FHL2 (Uncharacterized protein), Cavia porcellus

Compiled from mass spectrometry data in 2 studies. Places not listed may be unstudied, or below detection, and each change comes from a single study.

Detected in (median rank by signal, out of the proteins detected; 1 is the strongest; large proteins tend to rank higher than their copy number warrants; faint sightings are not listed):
  choroid: no. 1100 of 6700 (1 study)
  sclera: no. 1400 of 6100 (1 study)

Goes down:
  left ventricle free wall of guinea pig hearts; aortic constriction plus isoproterenol heart failure vs sham control: 1.9x (n=4)

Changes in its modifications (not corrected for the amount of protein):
  S239 phosphorylation (XP_003471653.2): left ventricle free wall of guinea pig hearts; aortic constriction plus isoproterenol heart failure vs sham control: 2.4x higher (n=4)